Title: Proteome of healthy human nasal airway epithelial cells differentiated at an air–liquid interface [1-405 of 7307]

Airway basal cells were collected by brushing the inferior nasal turbinate of healthy donors. They were expanded and then grown on Transwell inserts with the apical surface exposed to air for 24 days, which makes them differentiate into a mucociliary epithelium of basal, secretory and multiciliated cells. Whole-cell lysates were analysed. These cultures were the controls in a study of primary ciliary dyskinesia caused by loss of ODAD1 (also called CCDC114), a subunit of the complex that docks outer dynein arms onto ciliary microtubules.

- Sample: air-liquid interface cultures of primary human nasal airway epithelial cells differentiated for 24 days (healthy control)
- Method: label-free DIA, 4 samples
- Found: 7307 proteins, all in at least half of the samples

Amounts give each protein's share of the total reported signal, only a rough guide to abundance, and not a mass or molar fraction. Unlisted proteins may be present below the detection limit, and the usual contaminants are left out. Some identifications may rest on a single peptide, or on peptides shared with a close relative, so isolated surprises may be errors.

gene_name,accession,protein_name,amount (%),detected_in
H2AC21,Q8IUE6,Histone H2A type 2-B,1.4,4/4
HSP90AA1,P07900,Heat shock protein HSP 90-alpha,1.2,4/4
EEF1A1,P68104,Elongation factor 1-alpha 1,1.2,4/4
ANXA2,P07355,Annexin A2,1.1,4/4
H3-3A,P84243,Histone H3.3,1.1,4/4
H4C1,P62805,Histone H4,1.1,4/4
S100A9,P06702,Protein S100-A9,1.1,4/4
S100A8,P05109,Protein S100-A8,1,4/4
GAPDH,P04406,Glyceraldehyde-3-phosphate dehydrogenase,1,4/4
KRT19,P08727,"Keratin, type I cytoskeletal 19",0.92,4/4
HSPA8,P11142,Heat shock cognate 71 kDa protein,0.86,4/4
AGR2,O95994,Anterior gradient protein 2 homolog,0.8,4/4
ANXA1,P04083,Annexin A1,0.78,4/4
GSTP1,P09211,Glutathione S-transferase P,0.74,4/4
PKM,P14618,Pyruvate kinase PKM,0.7,4/4
PRDX1,Q06830,Peroxiredoxin-1,0.69,4/4
H2AC20/H2AC18,Q16777,Histone H2A type 2-C,0.65,4/4
TUBA4A,P68366,Tubulin alpha-4A chain,0.63,4/4
KRT8,P05787,"Keratin, type II cytoskeletal 8",0.63,4/4
H2BC12L,P57053,Histone H2B type F-S,0.58,4/4
HNRNPA2B1,P22626,Heterogeneous nuclear ribonucleoproteins A2/B1,0.57,4/4
ATP5F1A,P25705,"ATP synthase F(1) complex subunit alpha, mitochondrial",0.55,4/4
CAPS,Q13938,Calcyphosin,0.55,4/4
TUBB4B,P68371,Tubulin beta-4B chain,0.55,4/4
HSPB1,P04792,Heat shock protein beta-1,0.47,4/4
ALDH1A1,P00352,Aldehyde dehydrogenase 1A1,0.46,4/4
HNRNPC,P07910,Heterogeneous nuclear ribonucleoproteins C1/C2,0.43,4/4
ALDH3A1,P30838,"Aldehyde dehydrogenase, dimeric NADP-preferring",0.42,4/4
CTSB,P07858,Cathepsin B,0.39,4/4
KRT7,P08729,"Keratin, type II cytoskeletal 7",0.39,4/4
EZR,P15311,Ezrin,0.36,4/4
H1-4,P10412,Histone H1.4,0.35,4/4
LGALS3,P17931,Galectin-3,0.34,4/4
HSP90AB1,P08238,Heat shock protein HSP 90-beta,0.33,4/4
YWHAE,P62258,14-3-3 protein epsilon,0.32,4/4
ATP5F1B,P06576,"ATP synthase F(1) complex subunit beta, mitochondrial",0.32,4/4
CTSD,P07339,Cathepsin D,0.32,4/4
LGALS7,P47929,Galectin-7,0.31,4/4
SLC25A5,P05141,ADP/ATP translocase 2,0.31,4/4
TPI1,P60174,Triosephosphate isomerase,0.3,4/4
LMNA,P02545,Prelamin-A/C,0.3,4/4
ATP1A1,P05023,Sodium/potassium-transporting ATPase subunit alpha-1,0.3,4/4
CRIP1,P50238,Cysteine-rich protein 1,0.29,4/4
ENO1,P06733,Alpha-enolase,0.28,4/4
S100A6,P06703,Protein S100-A6,0.26,4/4
TKT,P29401,Transketolase,0.25,4/4
TAGLN2,P37802,Transgelin-2,0.23,4/4
CFL1,P23528,Cofilin-1,0.23,4/4
GPNMB,Q14956,Transmembrane glycoprotein NMB,0.22,4/4
CALM1/CALM2/CALM3,P0DP23,Calmodulin-1,0.22,4/4
HSPE1,P61604,"10 kDa heat shock protein, mitochondrial",0.22,4/4
HSPD1,P10809,"60 kDa heat shock protein, mitochondrial",0.22,4/4
BPIFA1,Q9NP55,BPI fold-containing family A member 1,0.22,4/4
HSP90B1,P14625,Endoplasmin,0.22,4/4
GSTA1,P08263,Glutathione S-transferase A1,0.22,4/4
HSPA1A/HSPA1B,P0DMV8,Heat shock 70 kDa protein 1A,0.21,4/4
MDH2,P40926,"Malate dehydrogenase, mitochondrial",0.21,4/4
YWHAZ,P63104,14-3-3 protein zeta/delta,0.2,4/4
RPSA,P08865,Small ribosomal subunit protein uS2,0.2,4/4
MT-CO2,P00403,Cytochrome c oxidase subunit 2,0.19,4/4
HNRNPK,P61978,Heterogeneous nuclear ribonucleoprotein K,0.19,4/4
HSPA5,P11021,Endoplasmic reticulum chaperone BiP,0.18,4/4
SFN,P31947,14-3-3 protein sigma,0.18,4/4
EEF2,P13639,Elongation factor 2,0.18,4/4
NME2,P22392,Nucleoside diphosphate kinase B,0.18,4/4
HMGN4,O00479,High mobility group nucleosome-binding domain-containing protein 4,0.18,4/4
RARS1,P54136,"Arginine--tRNA ligase, cytoplasmic",0.18,4/4
GSN,P06396,Gelsolin,0.18,4/4
PRDX5,P30044,"Peroxiredoxin-5, mitochondrial",0.17,4/4
S100A2,P29034,Protein S100-A2,0.17,4/4
PLEC,Q15149,Plectin,0.17,4/4
KRT18,P05783,"Keratin, type I cytoskeletal 18",0.17,4/4
HNRNPF,P52597,Heterogeneous nuclear ribonucleoprotein F,0.17,4/4
RPL6,Q02878,Large ribosomal subunit protein eL6,0.17,4/4
TUFM,P49411,"Elongation factor Tu, mitochondrial",0.17,4/4
CSTB,P04080,Cystatin-B,0.17,4/4
PRDX6,P30041,Peroxiredoxin-6,0.16,4/4
TUBB,P07437,Tubulin beta chain,0.16,4/4
ACTR2,P61160,Actin-related protein 2,0.16,4/4
MYL6,P60660,Myosin light polypeptide 6,0.16,4/4
TPPP3,Q9BW30,Tubulin polymerization-promoting protein family member 3,0.16,4/4
PSAP,P07602,Prosaposin,0.16,4/4
RPL8,P62917,Large ribosomal subunit protein uL2,0.15,4/4
HADHB,P55084,"Trifunctional enzyme subunit beta, mitochondrial",0.15,4/4
BLTP2,Q14667,Bridge-like lipid transfer protein family member 2,0.15,4/4
RPL27A,P46776,Large ribosomal subunit protein uL15,0.15,4/4
PPIA,P62937,Peptidyl-prolyl cis-trans isomerase A,0.15,4/4
RPL29,P47914,Large ribosomal subunit protein eL29,0.15,4/4
PRDX3,P30048,"Thioredoxin-dependent peroxide reductase, mitochondrial",0.15,4/4
PARK7,Q99497,Parkinson disease protein 7,0.15,4/4
S100P,P25815,Protein S100-P,0.15,4/4
AKR1C2,P52895,Aldo-keto reductase family 1 member C2,0.14,4/4
RPS7,P62081,Small ribosomal subunit protein eS7,0.14,4/4
H1-5,P16401,Histone H1.5,0.14,4/4
PTBP1,P26599,Polypyrimidine tract-binding protein 1,0.14,4/4
VCP,P55072,Transitional endoplasmic reticulum ATPase,0.14,4/4
NCL,P19338,Nucleolin,0.14,4/4
COX4I1,P13073,"Cytochrome c oxidase subunit 4 isoform 1, mitochondrial",0.14,4/4
LYPD2,Q6UXB3,Ly6/PLAUR domain-containing protein 2,0.14,4/4
ANXA5,P08758,Annexin A5,0.13,4/4
ACTN4,O43707,Alpha-actinin-4,0.13,4/4
LDHB,P07195,L-lactate dehydrogenase B chain,0.13,4/4
HNRNPD,Q14103,Heterogeneous nuclear ribonucleoprotein D0,0.13,4/4
RPS25,P62851,Small ribosomal subunit protein eS25,0.13,4/4
RPL28,P46779,Large ribosomal subunit protein eL28,0.13,4/4
MVP,Q14764,Major vault protein,0.13,4/4
RPL13,P26373,Large ribosomal subunit protein eL13,0.13,4/4
RPL31,P62899,Large ribosomal subunit protein eL31,0.13,4/4
PEBP1,P30086,Phosphatidylethanolamine-binding protein 1,0.13,4/4
RPL10,P27635,Large ribosomal subunit protein uL16,0.13,4/4
PPL,O60437,Periplakin,0.13,4/4
PGD,P52209,"6-phosphogluconate dehydrogenase, decarboxylating",0.13,4/4
CNDP2,Q96KP4,Cytosolic non-specific dipeptidase,0.13,4/4
ETFB,P38117,Electron transfer flavoprotein subunit beta,0.12,4/4
RPLP2,P05387,Large ribosomal subunit protein P2,0.12,4/4
RPL4,P36578,Large ribosomal subunit protein uL4,0.12,4/4
SAMHD1,Q9Y3Z3,Deoxynucleoside triphosphate triphosphohydrolase SAMHD1,0.12,4/4
PGK1,P00558,Phosphoglycerate kinase 1,0.12,4/4
UBA1,P22314,Ubiquitin-like modifier-activating enzyme 1,0.12,4/4
IDH2,P48735,"Isocitrate dehydrogenase [NADP], mitochondrial",0.12,4/4
YWHAQ,P27348,14-3-3 protein theta,0.12,4/4
VDAC2,P45880,Non-selective voltage-gated ion channel VDAC2,0.12,4/4
ALDOA,P04075,Fructose-bisphosphate aldolase A,0.12,4/4
SOD1,P00441,Superoxide dismutase [Cu-Zn],0.12,4/4
CTSC,P53634,Dipeptidyl peptidase 1,0.12,4/4
AK2,P54819,"Adenylate kinase 2, mitochondrial",0.12,4/4
CKB,P12277,Creatine kinase B-type,0.11,4/4
SLC25A3,Q00325,Solute carrier family 25 member 3,0.11,4/4
HMGN2,P05204,Non-histone chromosomal protein HMG-17,0.11,4/4
RAB10,P61026,Ras-related protein Rab-10,0.11,4/4
SFPQ,P23246,"Splicing factor, proline- and glutamine-rich",0.11,4/4
RPL15,P61313,Large ribosomal subunit protein eL15,0.11,4/4
AHNAK,Q09666,Neuroblast differentiation-associated protein AHNAK,0.11,4/4
MDH1,P40925,"Malate dehydrogenase, cytoplasmic",0.11,4/4
S100A11,P31949,Protein S100-A11,0.11,4/4
RPL3,P39023,Large ribosomal subunit protein uL3,0.11,4/4
CALR,P27797,Calreticulin,0.11,4/4
ALOX15,P16050,Polyunsaturated fatty acid lipoxygenase ALOX15,0.11,4/4
MIF,P14174,Macrophage migration inhibitory factor,0.11,4/4
HNRNPM,P52272,Heterogeneous nuclear ribonucleoprotein M,0.11,4/4
PSMC1,P62191,26S proteasome regulatory subunit 4,0.11,4/4
ATP5PD,O75947,"ATP synthase peripheral stalk subunit d, mitochondrial",0.11,4/4
POR,P16435,NADPH--cytochrome P450 reductase,0.11,4/4
HSPA9,P38646,"Stress-70 protein, mitochondrial",0.11,4/4
RTN4,Q9NQC3,Reticulon-4,0.11,4/4
GOT2,P00505,"Aspartate aminotransferase, mitochondrial",0.1,4/4
RPS2,P15880,Small ribosomal subunit protein uS5,0.1,4/4
RPL7A,P62424,Large ribosomal subunit protein eL8,0.1,4/4
EPPK1,P58107,Epiplakin,0.1,4/4
RPS14,P62263,Small ribosomal subunit protein uS11,0.1,4/4
CTNND1,O60716,Catenin delta-1,0.1,4/4
PIGR,P01833,Polymeric immunoglobulin receptor,0.1,4/4
TALDO1,P37837,Transaldolase,0.099,4/4
RPS26,P62854,Small ribosomal subunit protein eS26,0.096,4/4
SERPINB1,P30740,Leukocyte elastase inhibitor,0.096,4/4
P4HB,P07237,Protein disulfide-isomerase,0.096,4/4
CAPN1,P07384,Calpain-1 catalytic subunit,0.096,4/4
RPL7,P18124,Large ribosomal subunit protein uL30,0.095,4/4
RPS3,P23396,Small ribosomal subunit protein uS3,0.095,4/4
RPS6,P62753,Small ribosomal subunit protein eS6,0.095,4/4
CLIC1,O00299,Chloride intracellular channel protein 1,0.094,4/4
RPL35A,P18077,Large ribosomal subunit protein eL33,0.093,4/4
GNB2,P62879,Guanine nucleotide-binding protein G(I)/G(S)/G(T) subunit beta-2,0.093,4/4
PDIA3,P30101,Protein disulfide-isomerase A3,0.092,4/4
GDI2,P50395,Rab GDP dissociation inhibitor beta,0.091,4/4
AKR1B10,O60218,Aldo-keto reductase family 1 member B10,0.091,4/4
MYH9,P35579,Myosin-9,0.091,4/4
CS,O75390,"Citrate synthase, mitochondrial",0.09,4/4
RPL32,P62910,Large ribosomal subunit protein eL32,0.09,4/4
BPIFB1,Q8TDL5,BPI fold-containing family B member 1,0.089,4/4
PTGES3,Q15185,Prostaglandin E synthase 3,0.088,4/4
UQCRC1,P31930,"Cytochrome b-c1 complex subunit 1, mitochondrial",0.088,4/4
NHERF1,O14745,Na(+)/H(+) exchange regulatory cofactor NHE-RF1,0.088,4/4
COX6B1,P14854,Cytochrome c oxidase subunit 6B1,0.088,4/4
IDH1,O75874,Isocitrate dehydrogenase [NADP] cytoplasmic,0.088,4/4
CYCS,P99999,Cytochrome c,0.087,4/4
PGAM1,P18669,Phosphoglycerate mutase 1,0.087,4/4
RPL26,P61254,Large ribosomal subunit protein uL24,0.087,4/4
IQGAP1,P46940,Ras GTPase-activating-like protein IQGAP1,0.086,4/4
RAB11B,Q15907,Ras-related protein Rab-11B,0.086,4/4
GSR,P00390,"Glutathione reductase, mitochondrial",0.086,4/4
TXN,P10599,Thioredoxin,0.085,4/4
SRSF6,Q13247,Serine/arginine-rich splicing factor 6,0.085,4/4
RAN,P62826,GTP-binding nuclear protein Ran,0.085,4/4
GANAB,Q14697,Neutral alpha-glucosidase AB,0.085,4/4
ATP1B1,P05026,Sodium/potassium-transporting ATPase subunit beta-1,0.085,4/4
HNRNPA1,P09651,Heterogeneous nuclear ribonucleoprotein A1,0.085,4/4
SNRPGP15/SNRPG,A8MWD9,Putative small nuclear ribonucleoprotein G-like protein 15,0.085,4/4
RPL5,P46777,Large ribosomal subunit protein uL18,0.084,4/4
UQCRFS1,P47985,"Cytochrome b-c1 complex subunit Rieske, mitochondrial",0.084,4/4
RPL18,Q07020,Large ribosomal subunit protein eL18,0.084,4/4
ST13,P50502,Hsc70-interacting protein,0.084,4/4
ETHE1,O95571,"Persulfide dioxygenase ETHE1, mitochondrial",0.084,4/4
RAB1B,Q9H0U4,Ras-related protein Rab-1B,0.084,4/4
LGALS3BP,Q08380,Galectin-3-binding protein,0.083,4/4
GNA13,Q14344,Guanine nucleotide-binding protein subunit alpha-13,0.083,4/4
MACROH2A1,O75367,Core histone macro-H2A.1,0.083,4/4
CBR1,P16152,Carbonyl reductase [NADPH] 1,0.083,4/4
ATP5IF1,Q9UII2,"ATPase inhibitor, mitochondrial",0.082,4/4
ATP5MG,O75964,"ATP synthase F(0) complex subunit g, mitochondrial",0.082,4/4
ADH5,P11766,Alcohol dehydrogenase class-3,0.082,4/4
TECR,Q9NZ01,Very-long-chain enoyl-CoA reductase,0.081,4/4
GLUD1,P00367,"Glutamate dehydrogenase 1, mitochondrial",0.081,4/4
SUCLG1,P53597,"Succinate--CoA ligase [ADP/GDP-forming] subunit alpha, mitochondrial",0.081,4/4
RPS9,P46781,Small ribosomal subunit protein uS4,0.08,4/4
GSTK1,Q9Y2Q3,Glutathione S-transferase kappa 1,0.08,4/4
RUVBL2,Q9Y230,RuvB-like 2,0.079,4/4
ARPC4,P59998,Actin-related protein 2/3 complex subunit 4,0.079,4/4
CAST,P20810,Calpastatin,0.079,4/4
ATP5PB,P24539,"ATP synthase peripheral stalk subunit b, mitochondrial",0.079,4/4
HK1,P19367,Hexokinase-1,0.079,4/4
DHRS9,Q9BPW9,Dehydrogenase/reductase SDR family member 9,0.079,4/4
ACO2,Q99798,"Aconitate hydratase, mitochondrial",0.078,4/4
RPS5,P46782,Small ribosomal subunit protein uS7,0.078,4/4
PCBP1,Q15365,Poly(rC)-binding protein 1,0.078,4/4
EIF5A,P63241,Eukaryotic translation initiation factor 5A-1,0.077,4/4
MGST2,Q99735,Microsomal glutathione S-transferase 2,0.077,4/4
HINT1,P49773,Adenosine 5'-monophosphoramidase HINT1,0.077,4/4
EEF1G,P26641,Elongation factor 1-gamma,0.077,4/4
TMSB4X,P62328,Thymosin beta-4,0.077,4/4
EPHX1,P07099,Epoxide hydrolase 1,0.076,4/4
TSPO,P30536,Translocator protein,0.076,4/4
TACSTD2,P09758,Tumor-associated calcium signal transducer 2,0.076,4/4
CLTC,Q00610,Clathrin heavy chain 1,0.076,4/4
NPM1,P06748,Nucleophosmin,0.076,4/4
S100A16,Q96FQ6,Protein S100-A16,0.076,4/4
PRDX2,P32119,Peroxiredoxin-2,0.076,4/4
TMEM109,Q9BVC6,Voltage-gated monoatomic cation channel TMEM109,0.076,4/4
RAC1,P63000,Ras-related C3 botulinum toxin substrate 1,0.074,4/4
COX5A,P20674,"Cytochrome c oxidase subunit 5A, mitochondrial",0.074,4/4
RPL10A,P62906,Large ribosomal subunit protein uL1,0.074,4/4
H1-0,P07305,Histone H1.0,0.074,4/4
SAMD1,Q6SPF0,Sterile alpha motif domain-containing protein 1,0.074,4/4
MUC5B,Q9HC84,Mucin-5B,0.073,4/4
XRCC6,P12956,X-ray repair cross-complementing protein 6,0.072,4/4
PPP2R1A,P30153,Serine/threonine-protein phosphatase 2A 65 kDa regulatory subunit A alpha isoform,0.072,4/4
PFN2,P35080,Profilin-2,0.072,4/4
CAP1,Q01518,Adenylyl cyclase-associated protein 1,0.072,4/4
SLC25A24,Q6NUK1,Mitochondrial adenyl nucleotide antiporter SLC25A24,0.072,4/4
GSTO1,P78417,Glutathione S-transferase omega-1,0.072,4/4
HNRNPU,Q00839,Heterogeneous nuclear ribonucleoprotein U,0.071,4/4
ATP5PO,P48047,"ATP synthase peripheral stalk subunit OSCP, mitochondrial",0.071,4/4
HNRNPL,P14866,Heterogeneous nuclear ribonucleoprotein L,0.071,4/4
ADH7,P40394,All-trans-retinol dehydrogenase [NAD(+)] ADH7,0.07,4/4
HADH,Q16836,"Hydroxyacyl-coenzyme A dehydrogenase, mitochondrial",0.07,4/4
PGLS,O95336,6-phosphogluconolactonase,0.069,4/4
S100A10,P60903,Protein S100-A10,0.069,4/4
TMSB10,P63313,Thymosin beta-10,0.069,4/4
SOD2,P04179,"Superoxide dismutase [Mn], mitochondrial",0.069,4/4
HMGB1,P09429,High mobility group protein B1,0.068,4/4
RPL11,P62913,Large ribosomal subunit protein uL5,0.068,4/4
LMAN1,P49257,Protein ERGIC-53,0.068,4/4
VAPA,Q9P0L0,Vesicle-associated membrane protein-associated protein A,0.068,4/4
PRPF6,O94906,Pre-mRNA-processing factor 6,0.067,4/4
RPL23,P62829,Large ribosomal subunit protein uL14,0.067,4/4
CCT4,P50991,T-complex protein 1 subunit delta,0.067,4/4
RHOA,P61586,Transforming protein RhoA,0.066,4/4
RPL14,P50914,Large ribosomal subunit protein eL14,0.066,4/4
PSMA6,P60900,Proteasome subunit alpha type-6,0.065,4/4
RPS15A,P62244,Small ribosomal subunit protein uS8,0.065,4/4
RPS3A,P61247,Small ribosomal subunit protein eS1,0.065,4/4
PHB1,P35232,Prohibitin 1,0.065,4/4
JPT2,Q9H910,Jupiter microtubule associated homolog 2,0.064,4/4
CTNNA1,P35221,Catenin alpha-1,0.064,4/4
DDX17,Q92841,Probable ATP-dependent RNA helicase DDX17,0.064,4/4
COX5B,P10606,"Cytochrome c oxidase subunit 5B, mitochondrial",0.063,4/4
ILF3,Q12906,Interleukin enhancer-binding factor 3,0.063,4/4
RUVBL1,Q9Y265,RuvB-like 1,0.063,4/4
RPL24,P83731,Large ribosomal subunit protein eL24,0.062,4/4
JUP,P14923,Junction plakoglobin,0.062,4/4
SORD,Q00796,Sorbitol dehydrogenase,0.062,4/4
SSB,P05455,Lupus La protein,0.062,4/4
EEF1D,P29692,Elongation factor 1-delta,0.062,4/4
PDCD6IP,Q8WUM4,Programmed cell death 6-interacting protein,0.062,4/4
RPS18,P62269,Small ribosomal subunit protein uS13,0.062,4/4
CCT3,P49368,T-complex protein 1 subunit gamma,0.062,4/4
SQOR,Q9Y6N5,"Sulfide:quinone oxidoreductase, mitochondrial",0.062,4/4
BLVRB,P30043,Flavin reductase (NADPH),0.061,4/4
RPS13,P62277,Small ribosomal subunit protein uS15,0.061,4/4
PPIB,P23284,Peptidyl-prolyl cis-trans isomerase B,0.06,4/4
ALDH3B1,P43353,Aldehyde dehydrogenase family 3 member B1,0.06,4/4
MAOA,P21397,Amine oxidase [flavin-containing] A,0.06,4/4
PDLIM1,O00151,PDZ and LIM domain protein 1,0.06,4/4
PDIA4,P13667,Protein disulfide-isomerase A4,0.06,4/4
SPTBN1,Q01082,"Spectrin beta chain, non-erythrocytic 1",0.06,4/4
PHB2,Q99623,Prohibitin-2,0.059,4/4
WDR1,O75083,WD repeat-containing protein 1,0.059,4/4
RBMX,P38159,"RNA-binding motif protein, X chromosome",0.059,4/4
HADHA,P40939,"Trifunctional enzyme subunit alpha, mitochondrial",0.059,4/4
CCT8,P50990,T-complex protein 1 subunit theta,0.059,4/4
GNAI2,P04899,Guanine nucleotide-binding protein G(i) subunit alpha-2,0.059,4/4
DLD,P09622,"Dihydrolipoyl dehydrogenase, mitochondrial",0.058,4/4
RPS12,P25398,Small ribosomal subunit protein eS12,0.058,4/4
EIF4A1,P60842,Eukaryotic initiation factor 4A-I,0.058,4/4
MYL12B/MYL12A,O14950,Myosin regulatory light chain 12B,0.058,4/4
GLO1,Q04760,Lactoylglutathione lyase,0.057,4/4
PYGB,P11216,"Glycogen phosphorylase, brain form",0.057,4/4
PIAS4,Q8N2W9,E3 SUMO-protein ligase PIAS4,0.057,4/4
RPL19,P84098,Large ribosomal subunit protein eL19,0.057,4/4
ACTR3,P61158,Actin-related protein 3,0.057,4/4
ATP2A2,P16615,Sarcoplasmic/endoplasmic reticulum calcium ATPase 2,0.056,4/4
RNPEP,Q9H4A4,Aminopeptidase B,0.056,4/4
STIP1,P31948,Stress-induced-phosphoprotein 1,0.056,4/4
SRI,P30626,Sorcin,0.056,4/4
RPL13A,P40429,Large ribosomal subunit protein uL13,0.056,4/4
SPTAN1,Q13813,"Spectrin alpha chain, non-erythrocytic 1",0.056,4/4
RPS4X,P62701,"Small ribosomal subunit protein eS4, X isoform",0.056,4/4
RACK1,P63244,Small ribosomal subunit protein RACK1,0.055,4/4
LASP1,Q14847,LIM and SH3 domain protein 1,0.055,4/4
PFN1,P07737,Profilin-1,0.055,4/4
KHSRP,Q92945,Far upstream element-binding protein 2,0.054,4/4
COX6C,P09669,Cytochrome c oxidase subunit 6C,0.054,4/4
NCCRP1,Q6ZVX7,F-box only protein 50,0.054,4/4
RPS19,P39019,Small ribosomal subunit protein eS19,0.054,4/4
RPL35,P42766,Large ribosomal subunit protein uL29,0.054,4/4
LAMP1,P11279,Lysosome-associated membrane glycoprotein 1,0.054,4/4
S100A14,Q9HCY8,Protein S100-A14,0.054,4/4
ARPC3,O15145,Actin-related protein 2/3 complex subunit 3,0.054,4/4
HNRNPR,O43390,Heterogeneous nuclear ribonucleoprotein R,0.053,4/4
FABP5,Q01469,Fatty acid-binding protein 5,0.053,4/4
AKR1C3,P42330,Aldo-keto reductase family 1 member C3,0.053,4/4
CAPZA1,P52907,F-actin-capping protein subunit alpha-1,0.053,4/4
AGR3,Q8TD06,Anterior gradient protein 3,0.053,4/4
ANXA4,P09525,Annexin A4,0.053,4/4
BASP1,P80723,Brain acid soluble protein 1,0.053,4/4
ARHGDIA,P52565,Rho GDP-dissociation inhibitor 1,0.053,4/4
DHX9,Q08211,ATP-dependent RNA helicase A,0.053,4/4
DAZAP1,Q96EP5,DAZ-associated protein 1,0.053,4/4
CYC1,P08574,"Cytochrome c1, heme protein, mitochondrial",0.053,4/4
RPL23A,P62750,Large ribosomal subunit protein uL23,0.052,4/4
SELENBP1,Q13228,Methanethiol oxidase,0.052,4/4
RPL36,Q9Y3U8,Large ribosomal subunit protein eL36,0.052,4/4
FKBP1A,P62942,Peptidyl-prolyl cis-trans isomerase FKBP1A,0.052,4/4
HLA-A,P04439,"HLA class I histocompatibility antigen, A alpha chain",0.052,4/4
LMNB2,Q03252,Lamin-B2,0.052,4/4
BCLAF1,Q9NYF8,Bcl-2-associated transcription factor 1,0.052,4/4
MYOF,Q9NZM1,Myoferlin,0.052,4/4
TSTD1,Q8NFU3,Thiosulfate:glutathione sulfurtransferase,0.051,4/4
SCGB1A1,P11684,Uteroglobin,0.051,4/4
PSME1,Q06323,Proteasome activator complex subunit 1,0.051,4/4
VDAC3,Q9Y277,Non-selective voltage-gated ion channel VDAC3,0.051,4/4
CTSH,P09668,Pro-cathepsin H,0.051,4/4
LMNB1,P20700,Lamin-B1,0.051,4/4
SERPINB6,P35237,Serpin B6,0.05,4/4
MYH14,Q7Z406,Myosin-14,0.05,4/4
CYB5A,P00167,Cytochrome b5,0.05,4/4
RPN1,P04843,Dolichyl-diphosphooligosaccharide--protein glycosyltransferase subunit 1,0.05,4/4
F11R,Q9Y624,Junctional adhesion molecule A,0.05,4/4
RPS23,P62266,Small ribosomal subunit protein uS12,0.05,4/4
NONO,Q15233,Non-POU domain-containing octamer-binding protein,0.05,4/4
AHNAK2,Q8IVF2,Protein AHNAK2,0.049,4/4
PDIA6,Q15084,Protein disulfide-isomerase A6,0.049,4/4
PRKAR2A,P13861,cAMP-dependent protein kinase type II-alpha regulatory subunit,0.049,4/4
DDX39B,Q13838,Spliceosome RNA helicase DDX39B,0.049,4/4
GM2A,P17900,Ganglioside GM2 activator,0.049,4/4
COX7A2,P14406,"Cytochrome c oxidase subunit 7A2, mitochondrial",0.049,4/4
HNRNPH1,P31943,Heterogeneous nuclear ribonucleoprotein H,0.049,4/4
AKR1E2,Q96JD6,"1,5-anhydro-D-fructose reductase",0.049,4/4
DYNC1H1,Q14204,Cytoplasmic dynein 1 heavy chain 1,0.048,4/4
ATP5F1E/ATP5F1EP2,P56381,"ATP synthase F(1) complex subunit epsilon, mitochondrial",0.048,4/4
RPS15,P62841,Small ribosomal subunit protein uS19,0.048,4/4
PSMA4,P25789,Proteasome subunit alpha type-4,0.048,4/4
COPB2,P35606,Coatomer subunit beta',0.048,4/4
RPS8,P62241,Small ribosomal subunit protein eS8,0.048,4/4
IDH3A,P50213,"Isocitrate dehydrogenase [NAD] subunit alpha, mitochondrial",0.048,4/4
RPS27A,P62979,Ubiquitin-ribosomal protein eS31 fusion protein,0.048,4/4
RPS10,P46783,Small ribosomal subunit protein eS10,0.048,4/4
FLNB,O75369,Filamin-B,0.048,4/4
RPL30,P62888,Large ribosomal subunit protein eL30,0.048,4/4
RPL9,P32969,Large ribosomal subunit protein uL6,0.048,4/4
SERPINB5,P36952,Serpin B5,0.048,4/4
HNRNPUL1,Q9BUJ2,Heterogeneous nuclear ribonucleoprotein U-like protein 1,0.047,4/4
APRT,P07741,Adenine phosphoribosyltransferase,0.047,4/4
IL1RN,P18510,Interleukin-1 receptor antagonist protein,0.047,4/4
CAPN2,P17655,Calpain-2 catalytic subunit,0.047,4/4
STOML2,Q9UJZ1,"Stomatin-like protein 2, mitochondrial",0.047,4/4
ALDH7A1,P49419,Alpha-aminoadipic semialdehyde dehydrogenase,0.047,4/4
DECR1,Q16698,"2,4-dienoyl-CoA reductase [(3E)-enoyl-CoA-producing], mitochondrial",0.047,4/4
GPD1L,Q8N335,Glycerol-3-phosphate dehydrogenase 1-like protein,0.047,4/4
KHDRBS1,Q07666,"KH domain-containing, RNA-binding, signal transduction-associated protein 1",0.047,4/4
EPS8L2,Q9H6S3,Epidermal growth factor receptor kinase substrate 8-like protein 2,0.047,4/4
RPL17,P18621,Large ribosomal subunit protein uL22,0.047,4/4
SYNCRIP,O60506,Heterogeneous nuclear ribonucleoprotein Q,0.046,4/4
RPL27,P61353,Large ribosomal subunit protein eL27,0.046,4/4
SEPTIN9,Q9UHD8,Septin-9,0.046,4/4
TMEM205,Q6UW68,Transmembrane protein 205,0.046,4/4
AKR1A1,P14550,Aldo-keto reductase family 1 member A1,0.045,4/4
PSMA1,P25786,Proteasome subunit alpha type-1,0.045,4/4
USP17L3/USP17L5/USP17L15/…,A6NCW0,Ubiquitin carboxyl-terminal hydrolase 17-like protein 3,0.045,2/4
VPS35,Q96QK1,Vacuolar protein sorting-associated protein 35,0.045,4/4
NANS,Q9NR45,N-acetylneuraminate-9-phosphate synthase,0.045,4/4
HNRNPA3,P51991,Heterogeneous nuclear ribonucleoprotein A3,0.045,4/4
AP2M1,Q96CW1,AP-2 complex subunit mu,0.045,4/4
RPL18A,Q02543,Large ribosomal subunit protein eL20,0.045,4/4
PA2G4,Q9UQ80,Proliferation-associated protein 2G4,0.045,4/4
PRKCSH,P14314,Glucosidase 2 subunit beta,0.045,4/4
RPS11,P62280,Small ribosomal subunit protein uS17,0.044,4/4
PCBP2,Q15366,Poly(rC)-binding protein 2,0.044,4/4
MAL2,Q969L2,Protein MAL2,0.044,4/4
ECH1,Q13011,"Delta(3,5)-Delta(2,4)-dienoyl-CoA isomerase, mitochondrial",0.044,4/4
CCT2,P78371,T-complex protein 1 subunit beta,0.044,4/4
ASS1,P00966,Argininosuccinate synthase,0.044,4/4
RPL12,P30050,Large ribosomal subunit protein uL11,0.044,4/4
FUBP1,Q96AE4,Far upstream element-binding protein 1,0.044,4/4
AKR7A2,O43488,Aflatoxin B1 aldehyde reductase member 2,0.044,4/4

Besides histones, chaperones and glycolytic enzymes, the most abundant proteins include the simple-epithelium keratins KRT19, KRT8 and KRT7, the secretory-cell protein AGR2, and the ciliated-cell markers calcyphosin (CAPS) and tubulins TUBA4A and TUBB4B, consistent with a mix of differentiated airway cell types. High S100A8, S100A9 and galectin-7 point to some squamous or stress-type differentiation, which is common in nasal cultures. Axonemal proteins such as EFHC1 and TEKT3 are detected only at low levels in the whole-cell lysate.